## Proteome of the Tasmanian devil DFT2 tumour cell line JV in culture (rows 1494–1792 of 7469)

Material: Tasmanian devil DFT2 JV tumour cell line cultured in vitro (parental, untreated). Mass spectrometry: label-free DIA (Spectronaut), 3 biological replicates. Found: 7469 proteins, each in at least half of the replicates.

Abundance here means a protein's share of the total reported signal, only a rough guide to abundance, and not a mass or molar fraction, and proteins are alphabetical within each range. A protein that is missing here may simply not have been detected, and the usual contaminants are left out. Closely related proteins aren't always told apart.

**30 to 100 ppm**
Gene,Protein
A0A7N4P0T5,Lysophospholipid acyltransferase 7
A0A7N4P4A0,14 kDa phosphohistidine phosphatase
A0A7N4PLL5,VWFA domain-containing protein
A0A7N4PU74,PWI domain-containing protein
AAAS,Aladin WD repeat nucleoporin
AACS,Acetoacetyl-CoA synthetase
ABCF2,ATP binding cassette subfamily F member 2
ABI1,Abl interactor 1
ACACA,Acetyl-CoA carboxylase 1
ACAD11,Acyl-CoA dehydrogenase family member 11
ACADL,"Long-chain specific acyl-CoA dehydrogenase, mitochondrial"
ACOT8,Acyl-CoA thioesterase 8
ACTA1,"Actin alpha 1, skeletal muscle"
ADSS,Adenylosuccinate synthetase isozyme 2
AGA,Aspartylglucosaminidase
AMACR,Alpha-methylacyl-CoA racemase
AMBP,Protein AMBP
AP2S1,AP-2 complex subunit sigma
AP3D1,Adaptor related protein complex 3 subunit delta 1
APMAP,Adipocyte plasma membrane-associated protein
APP,Amyloid-beta A4 protein
APPL2,"Adaptor protein, phosphotyrosine interacting with PH domain and leucine zipper 2"
ARF6,ADP-ribosylation factor 6
ARFIP1,ADP ribosylation factor interacting protein 1
ARL2,ADP-ribosylation factor-like protein 2
ARPC1A,Actin-related protein 2/3 complex subunit
ARPP19,cAMP regulated phosphoprotein 19
ATAD3A,ATPase family AAA domain containing 3A
ATG13,Autophagy-related protein 13
ATG3,Ubiquitin-like-conjugating enzyme ATG3
ATP13A1,Endoplasmic reticulum transmembrane helix translocase
ATP5MJ,ATP synthase membrane subunit j
ATP6V1C1,V-type proton ATPase subunit C
ATP6V1E1,ATPase H+ transporting V1 subunit E1
ATP6V1F,V-type proton ATPase subunit F
BCHE,Carboxylic ester hydrolase
BIN1,Bridging integrator 1
BRIX1,Ribosome biogenesis protein BRX1 homolog
BYSL,Bystin like
C11orf54,Chromosome 11 open reading frame 54
C1orf131,Chromosome 1 open reading frame 131
CAPZA2,F-actin-capping protein subunit alpha
CCAR1,Cell division cycle and apoptosis regulator 1
CCDC124,Coiled-coil domain containing 124
CD109,CD109 molecule
CD200,CD200 molecule
CD58,Ig-like domain-containing protein
CDK4,Cyclin dependent kinase 4
CDK5RAP3,CDK5 regulatory subunit associated protein 3
CDV3,CDV3 homolog
CERS2,Ceramide synthase 2
CFAP20,Cilia and flagella associated protein 20
CHCHD2,CHCH domain-containing protein
CHMP2A,Charged multivesicular body protein 2A
CMAS,N-acylneuraminate cytidylyltransferase
COL14A1,Collagen type XIV alpha 1 chain
COL18A1,Collagen type XVIII alpha 1 chain
COL4A2,Collagen type IV alpha 2 chain
COL5A1,Collagen type V alpha 1 chain
COL5A2,Collagen type V alpha 2 chain
COMTD1,Catechol-O-methyltransferase domain containing 1
COPS7A,COP9 signalosome subunit 7A
COPS8,COP9 signalosome complex subunit 8
CORO1A,Coronin
CPSF1,Cleavage and polyadenylation specific factor 1
CPSF7,Cleavage and polyadenylation specific factor 7
CREB1,cAMP responsive element binding protein 1
CRTAP,Cartilage associated protein
CSNK1A1,Protein kinase domain-containing protein
CSNK2A2,Casein kinase 2 alpha 2
CSPG4,Chondroitin sulfate proteoglycan 4
CSTF2,Cleavage stimulation factor subunit 2
CTBS,Chitobiase
CUL3,Cullin 3
CYTB,Cytochrome b
DDX50,RNA helicase
DDX54,RNA helicase
DECR1,"2,4-dienoyl-CoA reductase 1"
DERL1,Derlin
DERPC,DERPC proline and glycine rich nuclear protein
DHCR24,24-dehydrocholesterol reductase
DHFR,Dihydrofolate reductase
DHPS,Deoxyhypusine synthase
DHRS7,Dehydrogenase/reductase 7
DKC1,Uncharacterized protein
DLG1,Discs large MAGUK scaffold protein 1
DNAJB1,DnaJ heat shock protein family (Hsp40) member B1
DPF2,Double PHD fingers 2
DPH5,diphthine methyl ester synthase
DRG2,Developmentally regulated GTP binding protein 2
EBNA1BP2,EBNA1 binding protein 2
ECPAS,Ecm29 proteasome adaptor and scaffold
EEA1,Early endosome antigen 1
EIF2B3,Eukaryotic translation initiation factor 2B subunit gamma
EMC4,ER membrane protein complex subunit 4
EMC6,ER membrane protein complex subunit 6
EMC7,ER membrane protein complex subunit 7
EPS15L1,Epidermal growth factor receptor pathway substrate 15 like 1
ERMP1,Endoplasmic reticulum metallopeptidase 1
ERO1B,Endoplasmic reticulum oxidoreductase 1 beta
EVL,Enah/Vasp-like
EXOSC4,Exosome component 4
EXOSC8,Exosome component 8
FAM98C,Family with sequence similarity 98 member C
FCHO1,F-BAR domain only protein 1
FKBP15,peptidylprolyl isomerase
FN3KRP,protein-ribulosamine 3-kinase
G3VA09,Histone H2B
GBA1,Glucosylceramidase
GDA,Guanine deaminase
GFPT1,glutamine--fructose-6-phosphate transaminase (isomerizing)
GGCX,Vitamin K-dependent gamma-carboxylase
GLA,Alpha-galactosidase
GORASP1,PDZ GRASP-type domain-containing protein
GOSR2,Golgi SNAP receptor complex member 2
GPAA1,Glycosylphosphatidylinositol anchor attachment 1
GRHPR,Glyoxylate and hydroxypyruvate reductase
GRN,Granulins domain-containing protein
GRPEL1,GrpE protein homolog
GSTT2B,glutathione transferase
GTF2B,Transcription initiation factor IIB
GTPBP4,Nucleolar GTP-binding protein 1
HDAC2,Histone deacetylase 2
HECTD4,HECT domain E3 ubiquitin protein ligase 4
HGS,Hepatocyte growth factor-regulated tyrosine kinase substrate
HIBCH,3-hydroxyisobutyryl-CoA hydrolase
HINT1,HIT domain-containing protein
HNRNPUL1,Heterogeneous nuclear ribonucleoprotein U like 1
HOOK3,Hook microtubule tethering protein 3
HRAS,"HRas proto-oncogene, GTPase"
HTRA2,HtrA serine peptidase 2
ITPR3,"Inositol 1,4,5-trisphosphate receptor"
KIF21A,Kinesin motor domain-containing protein
KIF2A,Kinesin-like protein
KLC1,Kinesin light chain
KPNA3,Importin subunit alpha
LAMA4,Laminin subunit alpha 4
LANCL1,LanC like 1
LIMS1,LIM and senescent cell antigen-like-containing domain protein
LIN7C,Protein lin-7 homolog
LOC100919222,Aldehyde dehydrogenase domain-containing protein
LOC100920855,SUI1 domain-containing protein
LOC100925261,Transferrin-like domain-containing protein
LOC100925572,Lysine--tRNA ligase
LOC100930478,hexokinase
LOC100932812,IF rod domain-containing protein
LOC100934323,DNA (cytosine-5)-methyltransferase
LOC100935244,Golgi apparatus membrane protein TVP23 homolog
LOC105749401,Ubiquitin-like protein 5
LOC116423786,GB1/RHD3-type G domain-containing protein
LPCAT3,Lysophosphatidylcholine acyltransferase 3
LRRC47,Leucine rich repeat containing 47
LSM6,"LSM6 homolog, U6 small nuclear RNA and mRNA degradation associated"
MCM5,DNA replication licensing factor MCM5
MERTK,receptor protein-tyrosine kinase
MLIP,Muscular LMNA interacting protein
MMS19,MMS19 nucleotide excision repair protein
MOB4,"MOB family member 4, phocein"
MRPL17,Large ribosomal subunit protein bL17m
MRPL52,Large ribosomal subunit protein mL52
MRPS23,Mitochondrial ribosomal protein S23
MSH6,DNA mismatch repair protein
MSRA,peptide-methionine (S)-S-oxide reductase
MTPN,Myotrophin
MYG1,MYG1 exonuclease
MYH10,Myosin heavy chain 10
NAA25,"N-alpha-acetyltransferase 25, NatB auxiliary subunit"
NAA50,"N-alpha-acetyltransferase 50, NatE catalytic subunit"
NAT10,RNA cytidine acetyltransferase
NCDN,Neurochondrin
NDUFA10,"NADH dehydrogenase [ubiquinone] 1 alpha subcomplex subunit 10, mitochondrial"
NDUFA5,NADH dehydrogenase [ubiquinone] 1 alpha subcomplex subunit 5
NDUFB4,NADH dehydrogenase [ubiquinone] 1 beta subcomplex subunit 4
NFS1,cysteine desulfurase
NIF3L1,NIF3-like protein 1
NIFK,Nucleolar protein interacting with the FHA domain of MKI67
NMT2,Glycylpeptide N-tetradecanoyltransferase
NOP2,SAM-dependent MTase RsmB/NOP-type domain-containing protein
NPC1,NPC intracellular cholesterol transporter 1
NPEPL1,Aminopeptidase like 1
NPLOC4,"NPL4 homolog, ubiquitin recognition factor"
NPR3,Receptor ligand binding region domain-containing protein
NTPCR,"Nucleoside-triphosphatase, cancer-related"
NUCKS1,Nuclear casein kinase and cyclin dependent kinase substrate 1
NUP160,Nucleoporin 160
NUP35,Nucleoporin NUP53
NUP98,Nuclear pore complex protein Nup98-Nup96
OPA1,"Dynamin-like 120 kDa protein, mitochondrial"
OSBP,Oxysterol-binding protein
OSBPL8,Oxysterol-binding protein
PCMT1,Protein-L-isoaspartate O-methyltransferase
PDCD5,Programmed cell death 5
PDE6D,"Retinal rod rhodopsin-sensitive cGMP 3',5'-cyclic phosphodiesterase subunit delta"
PDS5B,PDS5 cohesin associated factor B
PFDN1,Prefoldin subunit 1
PFDN6,Prefoldin subunit 6
PGM2,Phosphoglucomutase 2
PGP,Phosphoglycolate phosphatase
PGRMC1,Cytochrome b5 heme-binding domain-containing protein
PLIN2,Perilipin
PNPT1,polyribonucleotide nucleotidyltransferase
POLR2A,DNA-directed RNA polymerase subunit
PPFIBP1,SAM domain-containing protein
PPIH,Peptidyl-prolyl cis-trans isomerase
PPME1,Protein phosphatase methylesterase 1
PPP1R8,Protein phosphatase 1 regulatory subunit 8
PPP2CA,Serine/threonine-protein phosphatase
PPP2CB,Serine/threonine-protein phosphatase
PRPS2,ribose-phosphate diphosphokinase
PRPSAP1,Phosphoribosyl pyrophosphate synthetase associated protein 1
PSME2,Proteasome activator subunit 2
PTPN1,Tyrosine-protein phosphatase non-receptor type
PTPN9,Protein tyrosine phosphatase non-receptor type 9
PYGM,"Alpha-1,4 glucan phosphorylase"
RAB10,"RAB10, member RAS oncogene family"
RAB23,"RAB23, member RAS oncogene family"
RAB8B,"RAB8B, member RAS oncogene family"
RANBP2,RAN binding protein 2
RBM12,RNA binding motif protein 12
RBM26,RNA binding motif protein 26
RFC5,Replication factor C subunit 5
RMDN1,Regulator of microtubule dynamics 1
RNASEH2A,Ribonuclease
RPIA,ribose-5-phosphate isomerase
RRM2,Ribonucleotide reductase regulatory subunit M2
S100A16,Protein S100
S100A6,Protein S100-A6
S100B,Protein S100-B
SAMHD1,Deoxynucleoside triphosphate triphosphohydrolase SAMHD1
SAR1A,Secretion associated Ras related GTPase 1A
SART1,"Spliceosome associated factor 1, recruiter of U4/U6.U5 tri-snRNP"
SCD,Fatty acid desaturase domain-containing protein
SCFD1,Sec1 family domain containing 1
SCRIB,Scribble planar cell polarity protein
SDHC,"Succinate dehydrogenase cytochrome b560 subunit, mitochondrial"
SEC62,Translocation protein SEC62
SEPTIN10,Septin
SGTB,Small glutamine rich tetratricopeptide repeat co-chaperone beta
SH3BGRL3,SH3 domain binding glutamate rich protein like 3
SH3PXD2B,SH3 and PX domains 2B
SLC1A4,Amino acid transporter
SMARCA4,"SWI/SNF related, matrix associated, actin dependent regulator of chromatin, subfamily a, member 4"
SMARCB1,"SWI/SNF related, matrix associated, actin dependent regulator of chromatin, subfamily b, member 1"
SMARCE1,"SWI/SNF related, matrix associated, actin dependent regulator of chromatin, subfamily e, member 1"
SMC2,Structural maintenance of chromosomes protein
SMC3,Structural maintenance of chromosomes protein
SMC4,Structural maintenance of chromosomes protein
SNX1,Sorting nexin 1
SPAG9,Sperm associated antigen 9
SRBD1,S1 RNA binding domain 1
SRRM2,Spt5 C-terminal domain-containing protein
SRSF11,Serine and arginine rich splicing factor 11
SSBP1,"Single-stranded DNA-binding protein, mitochondrial"
STARD13,StAR related lipid transfer domain containing 13
STMN2,Stathmin 2
STRN3,Striatin 3
SUGT1,"SGT1 homolog, MIS12 kinetochore complex assembly cochaperone"
SUN2,Sad1 and UNC84 domain containing 2
SUPT4H1,Transcription elongation factor SPT4
SYNE1,Spectrin repeat containing nuclear envelope protein 1
SYPL1,Synaptophysin like 1
TES,Testin
THOC1,Death domain-containing protein
THOC3,THO complex 3
THYN1,Thymocyte nuclear protein 1
TIMM50,Mitochondrial import inner membrane translocase subunit TIM50
TJP2,Tight junction protein ZO-2
TK2,Thymidine kinase 2
TMEM167A,Protein kish
TMX2,Thioredoxin-related transmembrane protein 2
TNPO2,Transportin 2
TOE1,"Target of EGR1, exonuclease"
TOMM20,Translocase of outer mitochondrial membrane 20
TOR1AIP1,Torsin 1A interacting protein 1
TPP2,Tripeptidyl-peptidase 2
TRIOBP,PH domain-containing protein
TSG101,Tumor susceptibility 101
TSPAN13,Tetraspanin 13
TSTD3,Sulfurtransferase
U2SURP,U2 snRNP associated SURP domain containing
UAP1,UDP-N-acetylglucosamine pyrophosphorylase 1
UBFD1,Ubiquitin-like domain-containing protein
UBLCP1,Ubiquitin-like domain-containing CTD phosphatase 1
UCHL3,Ubiquitin carboxyl-terminal hydrolase
UCHL5,Ubiquitin carboxyl-terminal hydrolase
UNK,Unk zinc finger
UPF2,UPF2 regulator of nonsense mediated mRNA decay
UPP1,Uridine phosphorylase
UPRT,Uracil phosphoribosyltransferase homolog
UQCC1,Ubiquinol-cytochrome c reductase complex assembly factor 1
USP10,Ubiquitin carboxyl-terminal hydrolase
VKORC1L1,vitamin-K-epoxide reductase (warfarin-sensitive)
VPS26B,"VPS26, retromer complex component B"
WBP11,WW domain binding protein 11
XRCC5,X-ray repair cross complementing 5
XRN2,5'-3' exoribonuclease
YKT6,YKT6 v-SNARE homolog
YTHDF3,YTH domain-containing family protein
ZNF207,Zinc finger protein 207